== Protein content of the aortic arch in juvenile female rhesus macaques (rows 1–372 of 4847) ==

Whole aortic arch tissue was collected from female rhesus macaques about 3 years old and analysed by label-free data-independent mass spectrometry. The aortic wall consists mostly of vascular smooth muscle embedded in an extracellular matrix of collagens, elastic fibres and proteoglycans, with an endothelial lining.

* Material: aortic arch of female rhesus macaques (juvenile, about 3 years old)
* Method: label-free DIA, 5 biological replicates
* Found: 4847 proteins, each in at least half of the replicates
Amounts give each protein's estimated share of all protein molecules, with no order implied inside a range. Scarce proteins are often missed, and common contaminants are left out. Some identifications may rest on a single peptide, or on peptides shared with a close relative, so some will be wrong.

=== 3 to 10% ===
* A0A1D5Q7K7
* ACTA2 (Actin, cytoplasmic 1)
* EGK_15803 (Albumin)
* HBB (Hemoglobin subunit epsilon 1)

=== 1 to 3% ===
* A0A1D5Q8M5
* A0A1D5QIG3
* A0A1D5R944
* BGN (Biglycan)
* CNN1 (Calponin)
* COL1A2 (Collagen alpha-2(I) chain)
* EGK_16508 (Actin, cytoplasmic 1)
* F7B2C6
* FLNA (Filamin-A isoform 1)
* H9Z595
* HBA (Hemoglobin subunit alpha)
* MYH11 (Myosin-11)
* OGN (Mimecan)
* TAGLN (Transgelin)
* TPM1 (Tropomyosin 1)
* TPM2 (Tropomyosin 2)
* VCAN (Versican core protein)
* VIM (Vimentin)

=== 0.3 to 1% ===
* A0A1D5Q361
* A0A1D5Q9B4
* A0A1D5QYU3
* A0A1D5R3A7
* A0A1D5R3S0
* A0A1D5R3X8
* A0A1D5RJR7
* ACTN1 (F-actin cross-linking protein)
* ANXA6 (Annexin)
* DCN (Decorin)
* F6RL33 (Ig-like domain-containing protein)
* FBLN5 (Fibulin-5)
* FMOD (Fibromodulin)
* GAPDH (Glyceraldehyde-3-phosphate dehydrogenase)
* H2BC10 (Histone H2B)
* HSPB1 (Heat shock protein beta-1)
* LOC710748 (Histone H3)
* LUM (Lumican)
* MYH10 (Myosin-10)
* MYL9 (Myosin light chain 9)
* PFN1 (Profilin)
* PKM2 (Pyruvate kinase)
* PRELP (Prolargin)
* VCL (Vinculin)

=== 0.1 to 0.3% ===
* A0A1D5Q4D3
* A0A1D5QAJ7
* A0A1D5QDB6
* A0A1D5QJJ6
* A0A1D5QP80
* A0A1D5QQZ2
* A0A1D5QR26
* A0A1D5R9W7
* AHNAK (AHNAK nucleoprotein)
* ANXA1 (Annexin)
* ANXA5 (Annexin)
* CAVIN1 (Caveolae associated protein 1)
* CFL1 (Cofilin 1)
* COL4A2 (Collagen type IV alpha 2 chain)
* COL6A3 (Collagen alpha-3(VI) chain)
* DPT (Dermatopontin)
* EEF1A1 (Elongation factor 1-alpha)
* EFEMP1 (EGF-containing fibulin-like extracellular matrix protein 1)
* EGK_00344 (Basement membrane-specific heparan sulfate proteoglycan core protein)
* EGK_02692 (Actin-depolymerizing factor)
* EGK_02949 (Calponin-homology (CH) domain-containing protein)
* EGK_04987 (Sushi, nidogen and EGF-like domain-containing protein 1)
* EGK_06583 (Hemoglobin epsilon chain)
* EGK_12095 (Serotransferrin)
* EGK_13158 (Collagen alpha-1(VI) chain)
* EGK_14156 (Caldesmon)
* EGK_14544 (Histone H1d)
* EHD2 (EH domain containing 2)
* ENO1 (phosphopyruvate hydratase)
* F6SAK8
* F6W0E5
* F7B0T9
* F7H6E9
* F7HCD8
* FLNB (Filamin B)
* FLNC (Filamin C)
* FN1 (Fibronectin)
* GSN (Gelsolin)
* GSTP1 (Glutathione S-transferase)
* H9H2N4
* HAPLN1 (Hyaluronan and proteoglycan link protein 1)
* HSP90AB1 (Heat shock protein 90 alpha family class B member 1)
* HSPA1B (Heat shock 70 kDa protein 1A/1B)
* HSPA8 (Heat shock cognate 71 kDa protein)
* IRF7 (Interferon regulatory factor 7)
* ITGB1 (Integrin beta)
* LDHA (L-lactate dehydrogenase)
* LTBP4 (Latent-transforming growth factor beta-binding protein 4)
* MYLK2 (Myosin light chain kinase 2, skeletal/cardiac muscle)
* MYO15B (Myosin XVB)
* PGM5 (Phosphoglucomutase 5)
* PRDX2 (Peroxiredoxin-2)
* RDX (Radixin)
* RSU1 (Ras suppressor protein 1)
* S100A4 (Protein S100)
* S100A6 (Protein S100)
* SERPINA1 (Alpha-1-antitrypsin)
* SOD1 (Superoxide dismutase [Cu-Zn])
* SOD3 (Superoxide dismutase [Cu-Zn])
* SORBS1 (Sorbin and SH3 domain containing 1)
* TLN1 (Talin 1)
* TNS1 (Tensin 1)
* TPI1 (Triosephosphate isomerase)
* TRIM5/CypA_V1 fusion (Peptidyl-prolyl cis-trans isomerase A)
* TUBB2B (Tubulin beta chain)
* YKT6 (Synaptobrevin homolog YKT6)

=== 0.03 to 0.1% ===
* A0A1D5Q1G9
* A0A1D5Q5I8
* A0A1D5Q656
* A0A1D5Q706
* A0A1D5Q732
* A0A1D5QFW0
* A0A1D5QIR6
* A0A1D5QJ12
* A0A1D5QS65
* A0A1D5QW32
* A0A1D5R289
* A0A1D5R999
* A0A1D5RC92
* AKR1C1 (Aldo-keto reductase family 1 member C1)
* ALDH1A1 (aldehyde dehydrogenase (NAD(+)))
* ANXA4 (Annexin)
* APOA1 (Apolipoprotein A-I)
* ARF1 (ADP-ribosylation factor)
* ARHGAP31 (Rho GTPase activating protein 31)
* ATP5F1A (ATP synthase subunit alpha)
* ATP5F1B (ATP synthase subunit beta)
* C10orf116 (Adipose specific 2)
* CALM1 (EF-hand calcium-binding domain-containing protein 11)
* CAP2 (Adenylyl cyclase-associated protein)
* CAPZA2 (F-actin-capping protein subunit alpha)
* CAV1 (Caveolin-1)
* CLEC3B (C-type lectin domain family 3 member B)
* CLU (Clusterin)
* COL18A1 (Collagen alpha-1(XVIII) chain isoform 2)
* COL4A5 (Collagen type IV alpha 5 chain)
* CORO1B (Coronin)
* DNAAF2 (Protein kintoun)
* EGK_01354 (Aquaporin 10)
* EGK_03116 (NADH-cytochrome b5 reductase)
* EGK_04613 (Collagen alpha-1(III) chain)
* EGK_04932 (Collagen alpha-3(VI) chain)
* EGK_05375 (Malate dehydrogenase)
* EGK_08760 (Amine oxidase)
* EGK_10574 (Actinin alpha 4)
* EGK_11172 (Ig-like domain-containing protein)
* EGK_12206 (LIM zinc-binding domain-containing protein)
* EGK_12957 (Peptidase S1 domain-containing protein)
* EGK_13841 (Heterogeneous nuclear ribonucleoproteins A2/B1)
* EGK_14422 (Tubulin beta chain)
* EGK_16177 (Fibrinogen gamma chain)
* EGK_18378 (Latent-transforming growth factor beta-binding protein 2)
* EGK_19750 (Prosaposin)
* EGK_21311 (Thymosin beta-4)
* EHD1 (EH domain-containing protein 1)
* EHD4 (EH domain containing 4)
* F6SYJ3
* F6Y4T3
* F6YW79
* F7D7L3 (Ig-like domain-containing protein)
* F7DKI0 (Ig-like domain-containing protein)
* F7EZT6
* F7FMQ2
* F7G304
* F7G7E5
* F7GMK4 (Ig-like domain-containing protein)
* F7HI62 (Microtubule-associated proteins 1A/1B light chain 3B)
* F7HQD3
* F7HTW4
* FBLN1 (Fibulin-1)
* FERMT2 (Fermitin family homolog 2 isoform 2)
* FGA (Fibrinogen alpha chain)
* FGB (Fibrinogen beta chain)
* GC (Vitamin D-binding protein)
* GSTM2 (Glutathione S-transferase)
* H9H2V9 (Ig-like domain-containing protein)
* HAPLN3 (Hyaluronan and proteoglycan link protein 3)
* HECTD4 (HECT domain E3 ubiquitin protein ligase 4)
* HNRNPC (Heterogeneous nuclear ribonucleoproteins C1/C2 isoform b)
* HNRNPK (Heterogeneous nuclear ribonucleoprotein K)
* HPX (Hemopexin)
* HRG (Histidine-rich glycoprotein)
* HSPB6 (Heat shock protein beta-6)
* I0FIM4
* ILK (Scaffold protein ILK)
* ITGA8 (Integrin alpha-8)
* LASP1 (LIM and SH3 domain protein 1)
* LDHB (L-lactate dehydrogenase)
* LIMS1 (LIM and senescent cell antigen-like-containing domain protein)
* LMOD1 (Leiomodin-1)
* LOC722929 (Tubulin beta chain)
* MDH2 (Malate dehydrogenase)
* MFGE8 (Lactadherin isoform a)
* MRGPRF (Mas-related G-protein coupled receptor member F)
* MSN (Moesin)
* MYH14 (Myosin heavy chain 14)
* MYL12A (Myosin light chain 12B)
* MYL3 (Myosin light chain 3)
* MYO1C (Unconventional myosin-Ic)
* NME2 (Nucleoside diphosphate kinase)
* PALLD (Palladin)
* PARVB (Parvin beta)
* PDLIM1 (PDZ and LIM domain 1)
* PEBP1 (Phosphatidylethanolamine-binding protein 1)
* PGAM1 (Phosphoglycerate mutase)
* PGK1 (Phosphoglycerate kinase)
* PGM1 (Phosphoglucomutase 1)
* PRDX1 (Peroxiredoxin-1)
* PTGIS (Prostacyclin synthase)
* PTMS (Parathymosin)
* PYGB (Alpha-1,4 glucan phosphorylase)
* PYGM (Alpha-1,4 glucan phosphorylase)
* RAB1B (small monomeric GTPase)
* RAC1 (small monomeric GTPase)
* RAP1A (small monomeric GTPase)
* RPS27A (Ubiquitin-ribosomal protein eS31 fusion protein)
* RRAS (RAS related)
* RTN4 (Reticulon)
* SELENBP1 (Methanethiol oxidase)
* SERPINC1 (Antithrombin-III)
* SLC25A4 (ADP/ATP translocase)
* SLMAP (Sarcolemmal membrane-associated protein)
* SMTN (Smoothelin)
* STOML3 (Stomatin like 3)
* SYNJ2BP (Synaptojanin-2-binding protein)
* TALDO1 (Transaldolase)
* TGFB1I1 (Transforming growth factor beta-1-induced transcript 1 protein)
* TGM2 (Protein-glutamine gamma-glutamyltransferase 2)
* TINAGL1 (Tubulointerstitial nephritis antigen-like isoform 1)
* TKT (Transketolase)
* TLN2 (Talin 2)
* TNLG8A (CD70 antigen)
* TPM3 (Tropomyosin 3)
* TRAP1 (Heat shock protein 75 kDa, mitochondrial)
* TTR (Transthyretin)
* TXN (Thioredoxin)
* VTN (Vitronectin)
* WDR1 (WD repeat-containing protein 1)
* ZGRF1 (5'-3' DNA helicase ZGRF1)
* ZNHIT6 (Box C/D snoRNA protein 1)
* ZYX (Zyxin)

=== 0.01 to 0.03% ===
* A0A059TER6 (Microtubule-associated protein)
* A0A1D5Q0B2
* A0A1D5Q0T7
* A0A1D5Q473
* A0A1D5Q507
* A0A1D5Q686
* A0A1D5Q901
* A0A1D5QN55
* A0A1D5QNS3
* A0A1D5QP73
* A0A1D5QS02
* A0A1D5R7T7
* A0A1D5RA11
* A0A1D5RAL5
* A0A1D5RJF7
* A2M (Alpha-2-macroglobulin)
* ABHD10 (Palmitoyl-protein thioesterase ABHD10, mitochondrial)
* ABI3BP (ABI family member 3 binding protein)
* ACTR3 (Actin-related protein 3)
* ADH5 (S-(hydroxymethyl)glutathione dehydrogenase)
* AEBP1 (Adipocyte enhancer-binding protein 1)
* AHCY (Adenosylhomocysteinase)
* AKR1B10 (Aldo-keto reductase family 1 member B10)
* AKR1D1 (Aldo-keto reductase family 1 member D1)
* AKR1E2 (1,5-anhydro-D-fructose reductase)
* ALDH2 (aldehyde dehydrogenase (NAD(+)))
* ANXA11 (Annexin)
* ANXA3 (Annexin)
* ANXA7 (Annexin)
* ARPC4 (Actin-related protein 2/3 complex subunit 4)
* ATP1A2 (Sodium/potassium-transporting ATPase subunit alpha)
* BLVRB (Flavin reductase (NADPH))
* C14H11orf91 (CD59 glycoprotein)
* C9 (Complement component C9)
* CAPN1 (Calpain-1 catalytic subunit)
* CFL2 (Cofilin-2)
* CLTC (Clathrin heavy chain)
* COL15A1 (Collagen alpha-1(XV) chain)
* COMT (Catechol O-methyltransferase)
* CORO1C (Coronin)
* CSTB (Cystatin-B)
* CTTN (Src substrate cortactin)
* CYCS (Cytochrome c)
* DDAH2 (DDAH family member 2, ADMA-independent)
* DYNLL1 (Dynein light chain)
* EEF2 (Elongation factor 2)
* EGK_01867 (Laminin subunit gamma-1)
* EGK_02101 (F-actin cross-linking protein)
* EGK_03076 (Xaa-Pro aminopeptidase 3)
* EGK_03675 (Type II hair keratin Hb2)
* EGK_03952 (Tropomyosin alpha-3 chain)
* EGK_04781 (Tensin-1)
* EGK_07399 (Protein AMBP)
* EGK_07584 (Transitional endoplasmic reticulum ATPase)
* EGK_10580 (Ras and Rab interactor-like protein)
* EGK_11809 (Histidine-rich glycoprotein)
* EGK_14448 (Peptidyl-prolyl cis-trans isomerase)
* EGK_17651 (Pyruvate kinase)
* EGK_18625 (Ig-like domain-containing protein)
* EGK_18628 (Ig-like domain-containing protein)
* EMILIN1 (EMILIN-1)
* ESD (S-formylglutathione hydrolase)
* ETFB (Electron transfer flavoprotein subunit beta)
* F6XFK1
* F7BS81
* F7FVR3
* GDI2 (Rab GDP dissociation inhibitor)
* GJA8 (Gap junction protein)
* GNA13 (G protein subunit alpha 13)
* GNB2 (Guanine nucleotide-binding protein G(I)/G(S)/G(T) subunit beta-2)
* GPX3 (Glutathione peroxidase)
* GSTM1 (Glutathione S-transferase)
* HADHA (Trifunctional enzyme subunit alpha, mitochondrial)
* HBA1 (Hemoglobin subunit alpha)
* HBQ1 (Hemoglobin subunit theta 1)
* HNRNPU (Heterogeneous nuclear ribonucleoprotein U)
* HSPA5 (Endoplasmic reticulum chaperone BIP)
* HSPD1 (60 kDa heat shock protein, mitochondrial)
* ITGA1 (Integrin alpha-1)
* LAMB2 (Laminin subunit beta-2)
* LOC106996346 (Small ribosomal subunit protein uS2)
* LOC697761 (EF-hand domain-containing protein)
* LOC711061 (Alcohol dehydrogenase 1B (class I), beta polypeptide)
* LOC720791 (Ribonuclease inhibitor)
* MACROH2A1 (MacroH2A.1 histone)
* MAP1B (Microtubule-associated protein 1B)
* MT-CO2 (Cytochrome c oxidase subunit 2)
* MYADM (Myeloid-associated differentiation marker)
* MYH9 (Myosin-9)
* NIBAN1 (Niban apoptosis regulator 1)
* OLFML1 (Olfactomedin like 1)
* PCBP1 (Poly(rC)-binding protein 1)
* PDIA3 (Protein disulfide-isomerase)
* PDLIM5 (PDZ and LIM domain 5)
* PLEC (Plectin)
* PLG (Plasminogen)
* PLP2 (Proteolipid protein 2)
* PLS3 (Plastin-3)
* POSTN (Periostin)
* PPIB (Peptidyl-prolyl cis-trans isomerase)
* PPM1J (Protein phosphatase, Mg2+/Mn2+ dependent 1J)
* PPP1CA (Serine/threonine-protein phosphatase)
* PRDX5 (Peroxiredoxin-5)
* PRDX6 (Peroxiredoxin-6)
* PTGES3 (Prostaglandin E synthase 3)
* Q9TS71 (CALRETICULIN=RUBELLA virus RNA binding protein)
* RAB35 (Ras-related protein Rab-35)
* RAB6A (small monomeric GTPase)
* RAN (GTP-binding nuclear protein Ran)
* S100A10 (Protein S100-A10)
* S100A11 (Protein S100)
* SEPT7 (Septin)
* SEPTIN8 (Septin)
* SEPTIN9 (Septin 9)
* SERPINA3 (Alpha-1-antichymotrypsin)
* SKP1 (Serine/threonine-protein phosphatase)
* SLC25A3 (Solute carrier family 25 member 3)
* SLC25A43 (Solute carrier family 25 member 43)
* SORBS3 (Vinexin)
* SPTBN1 (Spectrin beta chain)
* ST13 (ST13 Hsp70 interacting protein)
* TUBA1B (Tubulin alpha chain)
* UBA1 (Ubiquitin-like modifier-activating enzyme 1)
* UBE2N (E2 ubiquitin-conjugating enzyme)
* VDAC2 (Non-selective voltage-gated ion channel VDAC2)

Smooth muscle contractile proteins (smooth muscle actin, MYH11, calponin, transgelin, tropomyosins, MYL9) dominate together with matrix components: type I collagen, versican, and small leucine-rich proteoglycans such as biglycan, decorin, lumican, mimecan and prolargin. Fibulin-5, needed for elastic fibre assembly, is also prominent. Albumin, hemoglobin and immunoglobulin come from blood and plasma within the vessel.